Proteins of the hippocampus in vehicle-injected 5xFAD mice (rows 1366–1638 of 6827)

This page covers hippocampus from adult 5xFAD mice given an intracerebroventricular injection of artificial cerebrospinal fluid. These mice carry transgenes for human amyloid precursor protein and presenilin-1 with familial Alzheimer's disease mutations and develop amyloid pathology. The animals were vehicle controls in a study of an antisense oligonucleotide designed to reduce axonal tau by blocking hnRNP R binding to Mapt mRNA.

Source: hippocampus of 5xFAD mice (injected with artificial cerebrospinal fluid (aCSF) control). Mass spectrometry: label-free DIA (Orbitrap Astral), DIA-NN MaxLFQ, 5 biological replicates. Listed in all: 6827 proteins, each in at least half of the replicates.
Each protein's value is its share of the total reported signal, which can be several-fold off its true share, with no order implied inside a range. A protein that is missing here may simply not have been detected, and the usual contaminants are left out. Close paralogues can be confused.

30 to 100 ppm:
gene	protein id	protein
Abhd10	Q6PE15	Palmitoyl-protein thioesterase ABHD10, mitochondrial
Abi1	Q8CBW3	Abl interactor 1
Acaa1a	Q921H8	3-ketoacyl-CoA thiolase A, peroxisomal
Acadvl	P50544	Very long-chain specific acyl-CoA dehydrogenase, mitochondrial
Acan	Q61282	Aggrecan core protein
Acp2	P24638	Lysosomal acid phosphatase
Actn1	Q7TPR4	Alpha-actinin-1
Adam10	O35598	Disintegrin and metalloproteinase domain-containing protein 10
Adcyap1r1	P70205	Pituitary adenylate cyclase-activating polypeptide type I receptor
Add3	Q9QYB5	Gamma-adducin
Adprh	P54923	ADP-ribosylhydrolase ARH1
Agfg1	Q8K2K6	Arf-GAP domain and FG repeat-containing protein 1
Agpat4	Q8K4X7	1-acyl-sn-glycerol-3-phosphate acyltransferase delta
Akr1b10	G5E895	Aldo-keto reductase family 1, member B10 (aldose reductase)
Alad	P10518	Delta-aminolevulinic acid dehydratase
Aldh1b1	Q9CZS1	Aldehyde dehydrogenase X, mitochondrial
Aldh3a2	P47740	Aldehyde dehydrogenase family 3 member A2
Aldh4a1	Q8CHT0	Delta-1-pyrroline-5-carboxylate dehydrogenase, mitochondrial
Aldh7a1	Q9DBF1	Alpha-aminoadipic semialdehyde dehydrogenase
Anxa11	P97384	Annexin A11
Ap3d1	O54774	AP-3 complex subunit delta-1
Arhgap32	Q811P8	Rho GTPase-activating protein 32
Asns	Q61024	Asparagine synthetase [glutamine-hydrolyzing]
Atp6v1g2	Q9WTT4	V-type proton ATPase subunit G 2
Atxn2l	Q7TQH0	Ataxin-2-like protein
Bax	Q07813	Apoptosis regulator BAX
Bola1	Q9D8S9	BolA-like protein 1
Bri3bp	Q8BXV2	BRI3-binding protein
C2cd2l	Q80X80	Phospholipid transfer protein C2CD2L
Ca14	Q9WVT6	Carbonic anhydrase 14
Cacng8	Q8VHW2	Voltage-dependent calcium channel gamma-8 subunit
Camk4	P08414	Calcium/calmodulin-dependent protein kinase type IV
Camkk2	Q8C078	Calcium/calmodulin-dependent protein kinase kinase 2
Camsap3	Q80VC9	Calmodulin-regulated spectrin-associated protein 3
Carmil2	Q3V3V9	Capping protein, Arp2/3 and myosin-I linker protein 2
Cask	O70589	Peripheral plasma membrane protein CASK
Cd44	P15379	CD44 antigen
Cdc42	P60766	Cell division control protein 42 homolog
Cdk14	O35495	Cyclin-dependent kinase 14
Cdk5	P49615	Cyclin-dependent kinase 5
Cds2	Q99L43	Phosphatidate cytidylyltransferase 2
Celf4	Q7TSY6	CUGBP Elav-like family member 4
Cept1	Q8BGS7	Choline/ethanolaminephosphotransferase 1
Ces1c	P23953	Carboxylesterase 1C
Chgb	P16014	Secretogranin-1
Ckap4	Q8BMK4	Cytoskeleton-associated protein 4
Clptm1	Q8VBZ3	Putative lipid scramblase CLPTM1
Clta	O08585	Clathrin light chain A
Cntnap1	O54991	Contactin-associated protein 1
Commd10	Q8JZY2	COMM domain-containing protein 10
Copb1	Q9JIF7	Coatomer subunit beta
Cpd	O89001	Carboxypeptidase D
Cpne1	Q8C166	Copine-1
Cpt2	P52825	Carnitine O-palmitoyltransferase 2, mitochondrial
Crtc1	Q68ED7	CREB-regulated transcription coactivator 1
Cspg5	Q71M36	Chondroitin sulfate proteoglycan 5
Cul4b	A2A432	Cullin-4B
Cyth2	P63034	Cytohesin-2
Czib	Q8BHG2	CXXC motif containing zinc binding protein
Dag1	Q62165	Dystroglycan 1
Dclk1	Q9JLM8	Serine/threonine-protein kinase DCLK1
Ddb1	Q3U1J4	DNA damage-binding protein 1
Ddc	O88533	Aromatic-L-amino-acid decarboxylase
Diaph1	O08808	Protein diaphanous homolog 1
Dis3l2	Q8CI75	DIS3-like exonuclease 2
Dnajc19	Q9CQV7	Mitochondrial import inner membrane translocase subunit TIM14
Dnm2	P39054	Dynamin-2
Dpm1	O70152	Dolichol-phosphate mannosyltransferase subunit 1
Dpp7	Q9ET22	Dipeptidyl peptidase 2
Dtymk	P97930	Thymidylate kinase
Edil3	O35474	EGF-like repeat and discoidin I-like domain-containing protein 3
Ehd1	Q9WVK4	EH domain-containing protein 1
Eif1	P48024	Eukaryotic translation initiation factor 1
Eif3h	Q91WK2	Eukaryotic translation initiation factor 3 subunit H
Eif4g2	Q62448	Eukaryotic translation initiation factor 4 gamma 2
Eif4g3	Q80XI3	Eukaryotic translation initiation factor 4 gamma 3
Eloc	P83940	Elongin-C
Emb	P21995	Embigin
Endod1	Q8C522	Endonuclease domain-containing 1 protein
Entpd1	P55772	Ectonucleoside triphosphate diphosphohydrolase 1
Epb41l1	Q9Z2H5	Band 4.1-like protein 1
Ephx2	P34914	Bifunctional epoxide hydrolase 2
Ermp1	Q3UVK0	Endoplasmic reticulum metallopeptidase 1
Etfa	Q99LC5	Electron transfer flavoprotein subunit alpha, mitochondrial
Etfdh	Q921G7	Electron transfer flavoprotein-ubiquinone oxidoreductase, mitochondrial
Exoc6b	A6H5Z3	Exocyst complex component 6B
Fam241b	Q9D882	Protein FAM241B
Fbxo6	Q9QZN4	F-box only protein 6
Fgf12	P61329	Fibroblast growth factor 12
Fkbp5	Q64378	Peptidyl-prolyl cis-trans isomerase FKBP5
Fkbp8	O35465	Peptidyl-prolyl cis-trans isomerase FKBP8
Folh1	O35409	Glutamate carboxypeptidase 2
Fus	P56959	RNA-binding protein FUS
Fxn	O35943	Frataxin, mitochondrial
Gad1	P48318	Glutamate decarboxylase 1
Gad2	P48320	Glutamate decarboxylase 2
Galm	Q8K157	Galactose mutarotase
Gatd1	Q8BFQ8	Glutamine amidotransferase-like class 1 domain-containing protein 1
Gatd3	Q9D172	Glutamine amidotransferase-like class 1 domain-containing protein 3, mitochondrial
Get4	Q9D1H7	Golgi to ER traffic protein 4 homolog
Gnal	Q8CGK7	Guanine nucleotide-binding protein G(olf) subunit alpha
Gng2	P63213	Guanine nucleotide-binding protein G(I)/G(S)/G(O) subunit gamma-2
Grm2	Q14BI2	Metabotropic glutamate receptor 2
Grm5	Q3UVX5	Metabotropic glutamate receptor 5
Gstk1	Q9DCM2	Glutathione S-transferase kappa 1
Gstm7	Q80W21	Glutathione S-transferase Mu 7
Gyg1	Q9R062	Glycogenin-1
Hcn1	O88704	Potassium/sodium hyperpolarization-activated cyclic nucleotide-gated channel 1
Hddc2	Q3SXD3	5'-deoxynucleotidase HDDC2
Hdhd3	Q9CYW4	Haloacid dehalogenase-like hydrolase domain-containing protein 3
Hmgcl	P38060	Hydroxymethylglutaryl-CoA lyase, mitochondrial
Hmgn5	Q9JL35	High mobility group nucleosome-binding domain-containing protein 5
Hsd17b8	P50171	(3R)-3-hydroxyacyl-CoA dehydrogenase
Huwe1	Q7TMY8	E3 ubiquitin-protein ligase HUWE1
Iars2	Q8BIJ6	Isoleucine--tRNA ligase, mitochondrial
Ide	Q9JHR7	Insulin-degrading enzyme
Igha	A0A075B6A3	Immunoglobulin heavy constant alpha
Ipo4	Q8VI75	Importin-4
Isca2	Q9DCB8	Iron-sulfur cluster assembly 2 homolog, mitochondrial
Isoc2a	P85094	Isochorismatase domain-containing protein 2A
Itgam	P05555	Integrin alpha-M
Itm2b	O89051	Integral membrane protein 2B
Kcna1	P16388	Potassium voltage-gated channel subfamily A member 1
Kcnj10	Q9JM63	ATP-sensitive inward rectifier potassium channel 10
Lancl2	Q9JJK2	LanC-like protein 2
Lman2	Q9DBH5	Vesicular integral-membrane protein VIP36
Lman2l	P59481	VIP36-like protein
Lnpep	Q8C129	Leucyl-cystinyl aminopeptidase
Lrrc59	Q922Q8	Leucine-rich repeat-containing protein 59
Lsm2	O35900	U6 snRNA-associated Sm-like protein LSm2
Lsm6	P62313	U6 snRNA-associated Sm-like protein LSm6
Lsm7	Q9CQQ8	U6 snRNA-associated Sm-like protein LSm7
Lyn	P25911	Tyrosine-protein kinase Lyn
Lysmd2	Q9D7V2	LysM and putative peptidoglycan-binding domain-containing protein 2
Macrod1	Q922B1	ADP-ribose glycohydrolase MACROD1
Map7d1	A2AJI0	MAP7 domain-containing protein 1
Mcam	Q8R2Y2	Cell surface glycoprotein MUC18
Mcee	Q9D1I5	Methylmalonyl-CoA epimerase, mitochondrial
Mcts1	Q9DB27	Malignant T-cell-amplified sequence 1
Me2	Q99KE1	NAD-dependent malic enzyme, mitochondrial
Metap2	O08663	Methionine aminopeptidase 2
Mgst3	Q9CPU4	Glutathione S-transferase 3, mitochondrial
Mob1b/Mob1a	Q8BPB0	MOB kinase activator 1B
Mpp2	Q9WV34	MAGUK p55 subfamily member 2
Mri1	Q9CQT1	Methylthioribose-1-phosphate isomerase
Mthfd1	Q922D8	C-1-tetrahydrofolate synthase, cytoplasmic
Mtx3	D3YTP3	Metaxin
Mydgf	Q9CPT4	Myeloid-derived growth factor
Naga	Q9QWR8	Alpha-N-acetylgalactosaminidase
Nat8l	Q3UGX3	N-acetylaspartate synthetase
Ncl	P09405	Nucleolin
Ndufa11	Q9D8B4	NADH dehydrogenase [ubiquinone] 1 alpha subcomplex subunit 11
Ndufa5	Q9CPP6	NADH dehydrogenase [ubiquinone] 1 alpha subcomplex subunit 5
Ndufaf4	Q9D1H6	NADH dehydrogenase [ubiquinone] 1 alpha subcomplex assembly factor 4
Ndufb10	Q9DCS9	NADH dehydrogenase [ubiquinone] 1 beta subcomplex subunit 10
Ndufb11	O09111	NADH dehydrogenase [ubiquinone] 1 beta subcomplex subunit 11, mitochondrial
Ndufb7	Q9CR61	NADH dehydrogenase [ubiquinone] 1 beta subcomplex subunit 7
Nipsnap2	O55126	Protein NipSnap homolog 2
Nrbp1	Q99J45	Nuclear receptor-binding protein
Nrdc	Q8BHG1	Nardilysin
Nrip2	Q9JHR9	Nuclear receptor-interacting protein 2
Nsdhl	Q9R1J0	Sterol-4-alpha-carboxylate 3-dehydrogenase, decarboxylating
Nudt2	P56380	Bis(5'-nucleosyl)-tetraphosphatase [asymmetrical]
Nudt5	Q9JKX6	ADP-sugar pyrophosphatase
Ociad2	Q9D8W7	OCIA domain-containing protein 2
P2rx7	Q9Z1M0	P2X purinoceptor 7
Pafah1b1	P63005	Platelet-activating factor acetylhydrolase IB subunit beta
Pam	P97467	Peptidyl-glycine alpha-amidating monooxygenase
Pbdc1	Q9D0B6	Protein PBDC1
Pcbp3	P57722	Poly(rC)-binding protein 3
Pcp4l1	Q6W8Q3	Purkinje cell protein 4-like protein 1
Pcyox1l	Q8C7K6	Prenylcysteine oxidase 1-like
Pcyt2	Q922E4	Ethanolamine-phosphate cytidylyltransferase
Pdpk1	Q9Z2A0	3-phosphoinositide-dependent protein kinase 1
Pepd	Q11136	Xaa-Pro dipeptidase
Pex19	Q8VCI5	Peroxisomal biogenesis factor 19
Pfdn4	E9Q6U4	Prefoldin subunit 4
Phb2	O35129	Prohibitin-2
Phyhip	Q8K0S0	Phytanoyl-CoA hydroxylase-interacting protein
Picalm	Q7M6Y3	Phosphatidylinositol-binding clathrin assembly protein
Pip4k2c	Q91XU3	Phosphatidylinositol 5-phosphate 4-kinase type-2 gamma
Pitpnb	P53811	Phosphatidylinositol transfer protein beta isoform
Pitrm1	Q8K411	Presequence protease, mitochondrial
Pla2g15	Q8VEB4	Lysosomal phospholipase A and acyltransferase
Plaat3	Q8R3U1	Phospholipase A and acyltransferase 3
Plin3	Q9DBG5	Perilipin-3
Plscr1	Q9JJ00	Phospholipid scramblase 1
Plxnb1	Q8CJH3	Plexin-B1
Pmch	P56942	Pro-MCH
Pnpo	Q91XF0	Pyridoxine-5'-phosphate oxidase
Pon2	Q62086	Serum paraoxonase/arylesterase 2
Porcn	Q9JJJ7	Protein-serine O-palmitoleoyltransferase porcupine
Ppp1r11	Q8K1L5	E3 ubiquitin-protein ligase PPP1R11
Preb	Q9WUQ2	Guanine nucleotide-exchange factor SEC12
Psmb10	O35955	Proteasome subunit beta type-10
Psmc1	P62192	26S proteasome regulatory subunit 4
Ptges2	Q8BWM0	Prostaglandin E synthase 2
Ptgr2	Q8VDQ1	Prostaglandin reductase 2
Pts	Q9R1Z7	6-pyruvoyl tetrahydrobiopterin synthase
Pzp	Q61838	Pregnancy zone protein
Rab33b	O35963	Ras-related protein Rab-33B
Rab8a	P55258	Ras-related protein Rab-8A
Rab8b	P61028	Ras-related protein Rab-8B
Rab9b	Q8BHH2	Ras-related protein Rab-9B
Rars1	Q9D0I9	Arginine--tRNA ligase, cytoplasmic
Rdh14	Q9ERI6	Retinol dehydrogenase 14
Rhot1	Q8BG51	Mitochondrial Rho GTPase 1
Rin1	Q921Q7	Ras and Rab interactor 1
Rnf214	Q8BFU3	RING finger protein 214
Rpl38	Q9JJI8	Large ribosomal subunit protein eL38
Rpn2	Q9DBG6	Dolichyl-diphosphooligosaccharide--protein glycosyltransferase subunit 2
Rras	P10833	Ras-related protein R-Ras
Ruvbl1	P60122	RuvB-like 1
Sae1	Q9R1T2	SUMO-activating enzyme subunit 1
Scg2	Q03517	Secretogranin-2
Scn1b	P97952	Sodium channel regulatory subunit beta-1
Sephs2	P97364	Selenide, water dikinase 2
Serinc1	Q9QZI8	Serine incorporator 1
Serpinb6	Q60854	Serpin B6
Serpinb9	O08797	Leukocyte elastase inhibitor
Serpinc1	P32261	Antithrombin-III
Sez6l2	Q4V9Z5	Seizure 6-like protein 2
Sgpl1	Q8R0X7	Sphingosine-1-phosphate lyase 1
Slc25a20	Q9Z2Z6	Mitochondrial carnitine/acylcarnitine carrier protein
Slc30a9	Q5IRJ6	Proton-coupled zinc antiporter SLC30A9, mitochondrial
Slc4a4	O88343	Electrogenic sodium bicarbonate cotransporter 1
Slc7a8	Q9QXW9	Large neutral amino acids transporter small subunit 2
Slc8a1	P70414	Sodium/calcium exchanger 1
Smpd1	Q04519	Sphingomyelin phosphodiesterase
Snap29	Q9ERB0	Synaptosomal-associated protein 29
Snrpd3	P62320	Small nuclear ribonucleoprotein Sm D3
Snta1	Q61234	Alpha-1-syntrophin
Snx30	Q8CE50	Sorting nexin-30
Snx4	Q91YJ2	Sorting nexin-4
Sparcl1	P70663	SPARC-like protein 1
Ssr4	Q62186	Translocon-associated protein subunit delta
Stam	P70297	Signal transducing adapter molecule 1
Stard10	Q9JMD3	START domain-containing protein 10
Stk32c	Q8QZV4	Serine/threonine-protein kinase 32C
Stt3a	P46978	Dolichyl-diphosphooligosaccharide--protein glycosyltransferase subunit STT3A
Stx6	Q9JKK1	Syntaxin-6
Sugt1	Q9CX34	Protein SGT1 homolog
Sumo1	P63166	Small ubiquitin-related modifier 1
Sv2c	Q69ZS6	Synaptic vesicle glycoprotein 2C
Syngr3	Q8R191	Synaptogyrin-3
Synj2bp	Q9D6K5	Synaptojanin-2-binding protein
Synpr	Q8BGN8	Synaptoporin
Tapt1	Q4VBD2	Transmembrane anterior posterior transformation protein 1
Tbcd	Q8BYA0	Tubulin-specific chaperone D
Tcea1	P10711	Transcription elongation factor A protein 1
Tfrc	Q62351	Transferrin receptor protein 1
Timm17b	Q9Z0V7	Mitochondrial import inner membrane translocase subunit Tim17-B
Timm21	Q8CCM6	Mitochondrial import inner membrane translocase subunit Tim21
Timm50	Q9D880	Mitochondrial import inner membrane translocase subunit TIM50
Tln1	P26039	Talin-1
Tm9sf2	P58021	Transmembrane 9 superfamily member 2
Tmed4	Q8R1V4	Transmembrane emp24 domain-containing protein 4
Tnpo2	Q99LG2	Transportin-2
Tnpo3	Q6P2B1	Transportin-3
Tpm3	P21107	Tropomyosin alpha-3 chain
Ttc9	Q3V038	Tetratricopeptide repeat protein 9A
Txndc5	Q91W90	Thioredoxin domain-containing protein 5
Uba2	Q9Z1F9	SUMO-activating enzyme subunit 2
Ube2e3	P52483	Ubiquitin-conjugating enzyme E2 E3
Ube3a	O08759	Ubiquitin-protein ligase E3A
Ufm1	P61961	Ubiquitin-fold modifier 1
Usp35	M0QWN7	ubiquitinyl hydrolase 1
Vamp1	Q62442	Vesicle-associated membrane protein 1
Vbp1	P61759	Prefoldin subunit 3
Vps25	Q9CQ80	Vacuolar protein-sorting-associated protein 25
Vps35	Q9EQH3	Vacuolar protein sorting-associated protein 35
Wasf1	Q8R5H6	Actin-binding protein WASF1
Wnk1	P83741	Serine/threonine-protein kinase WNK1